## Ovis aries JEQ12_008381 – Transketolase [A0A6P3EPF2]

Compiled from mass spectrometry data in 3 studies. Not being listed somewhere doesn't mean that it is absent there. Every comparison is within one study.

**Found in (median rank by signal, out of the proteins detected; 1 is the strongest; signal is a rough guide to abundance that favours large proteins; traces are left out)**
  liver  no. 200 of 4800 (1 study)
  lymphatic muscle cells  no. 120 of 770 (1 study)

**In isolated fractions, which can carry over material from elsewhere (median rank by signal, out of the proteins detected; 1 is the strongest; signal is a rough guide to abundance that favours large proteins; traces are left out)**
  amniotic epithelial cells, microvesicle-depleted culture medium  no. 350 of 2100 (1 study)